== GTR2 GTP-binding protein GTR2, Saccharomyces cerevisiae ==

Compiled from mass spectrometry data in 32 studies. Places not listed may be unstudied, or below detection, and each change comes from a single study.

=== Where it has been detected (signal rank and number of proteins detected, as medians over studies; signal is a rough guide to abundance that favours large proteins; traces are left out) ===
• cultured cells — rank 2300 of 3900 (25 studies, middle half 1900 to 2500)

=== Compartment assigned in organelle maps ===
• vacuole — yeast cells

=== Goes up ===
• nitrogen limitation (C/N 30) vs carbon limitation — Saccharomyces cerevisiae chemostat cultures at dilution rate 0.2 per hour — 2.2-fold (n=2)
• nitrogen limitation (C/N 50) vs carbon limitation — Saccharomyces cerevisiae chemostat cultures at dilution rate 0.2 per hour — 2.9-fold (n=2)
• nitrogen limitation (C/N 115) vs carbon limitation — Saccharomyces cerevisiae chemostat cultures at dilution rate 0.2 per hour — 2.3-fold (n=2)
• Zeocin vs untreated, in wild-type cells — chromatin fraction of alpha-factor G1-arrested Saccharomyces cerevisiae cells — 1.4-fold (n=3)
• 37 °C for 60 min vs 25 °C, Hsf1-depleted Msn2/4-deleted cells — Saccharomyces cerevisiae cells — 3-fold (n=3)

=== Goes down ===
• desiccated and rehydrated soluble fraction vs total lysate — clarified lysate of Saccharomyces cerevisiae BY4742 cells from log-phase culture — 3.8-fold (n=3)

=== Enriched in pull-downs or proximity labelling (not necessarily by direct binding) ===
• wild-type uS5-FTP pull-down vs FTP alone — FTP affinity purifications from Saccharomyces cerevisiae cells — quantified only in uS5 wild type (n=4)
• GFP-Mrp17 pull-down vs GFP alone — anti-GFP pull-downs from Saccharomyces cerevisiae cells expressing GFP, induced with galactose for 5 h — quantified only in GFP-Mrp17 (n=4)
• Phb2-FLAG pull-down vs untagged wild-type control, LDS elution — anti-FLAG pull-downs from lysed mitochondria of Saccharomyces cerevisiae — quantified only in Phb2-FLAG (n=3)